Zymomonas mobilis ZMO0351 DNA helicase

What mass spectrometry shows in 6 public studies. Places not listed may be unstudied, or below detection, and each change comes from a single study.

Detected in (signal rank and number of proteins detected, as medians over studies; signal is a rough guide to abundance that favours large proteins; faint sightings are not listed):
- cultured cells: #920 of 1500 (6 studies, 790 to 1100)

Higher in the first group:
- extracellular fraction (culture supernatant) of Zymomonas mobilis ZM4 expressing Caulobacter crescentus glycosyl hydrolase GH3; cellobiose-adapted growth vs glucose growth: 1.9× (n=3)

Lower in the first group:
- Zymomonas mobilis ZM4 cells grown in rich medium with glucose; aerobic vs anaerobic growth, rich medium, stationary phase: 1.6× (n=3)